== Beta-hexosaminidase 1 (HEXO1) in Arabidopsis thaliana ==

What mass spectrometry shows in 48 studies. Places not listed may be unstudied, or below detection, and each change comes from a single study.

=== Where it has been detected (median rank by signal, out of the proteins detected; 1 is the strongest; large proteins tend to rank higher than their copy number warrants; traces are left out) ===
  leaf epidermis | no. 470 of 3700 (1 study)
  root | no. 690 of 4800 (7 studies, 480 to 1900)
  leaf epidermis (Arabidopsis thaliana with Fusarium graminearum) | no. 740 of 3600 (1 study)
  seed | no. 640 of 1400 (3 studies, 510 to 970)
  dry seed | no. 1000 of 2800 (1 study)
  shoot | no. 1400 of 4400 (5 studies, 800 to 1800)
  rosette | no. 1200 of 3100 (4 studies, 600 to 2400)
  seedling | no. 1500 of 4300 (13 studies, middle half 1300 to 2000)
  cell suspension culture | no. 1600 of 4800 (1 study)
  leaf | no. 1500 of 2800 (9 studies, middle half 890 to 1600)
  whole plant | no. 2000 of 4600 (5 studies, 1100 to 4300)
  seedling (Arabidopsis thaliana with Actinacidiphila bryophytorum) | no. 1600 of 2400 (1 study)

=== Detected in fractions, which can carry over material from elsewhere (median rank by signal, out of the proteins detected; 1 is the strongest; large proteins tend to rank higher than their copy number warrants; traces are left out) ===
  leaf apoplast, apoplastic fluid | no. 220 of 1800 (1 study)
  leaf apoplast, apoplastic fluid (Arabidopsis thaliana with Albugo laibachii) | no. 290 of 2000 (1 study)
  leaf apoplast, apoplastic fluid (Arabidopsis thaliana with Albugo candida) | no. 380 of 2000 (1 study)
  seed, polysomes | no. 640 of 5300 (1 study)
  hypocotyl, cytosol | no. 490 of 2900 (1 study)
  leaf, apoplastic fluid | no. 350 of 1300 (1 study)
  seed, monosomes | no. 930 of 6300 (1 study)

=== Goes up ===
  leaves of 28-day-old Arabidopsis thaliana plants; pNHP1 line vs wild type: 2.9× (n=3)
  leaves of 28-day-old Arabidopsis thaliana plants; pNHP2 line vs wild type: 2.9× (n=3)
  seeds of Arabidopsis thaliana accession Cvi-0 vs seeds of Arabidopsis thaliana accession Col-0; Cvi-0 vs Col-0, imbibed seeds, monosomal fraction: 4.2× (n=3)
  3-day-old Arabidopsis thaliana seedlings; bpg2 mutant with heterozygous uS10c deletion vs wild type: 1.5× (n=3)
  Arabidopsis thaliana Col-0 plants; carbon starvation vs control with carbon: 2.5× (n=4)
  Arabidopsis thaliana Col-0 plants; nitrogen starvation vs control with nitrogen: 1.7× (n=4)
  Arabidopsis thaliana plants; nitrogen starvation vs control with nitrogen, in atg7 knockout: 1.7× (n=4)
  Arabidopsis thaliana plants; nitrogen starvation vs control with nitrogen, in atg8 nine-gene mutant: 1.7× (n=4)

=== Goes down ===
  seeds of Arabidopsis thaliana Col-0; 72 h vs 48 h after imbibition: 3.1× (n=3)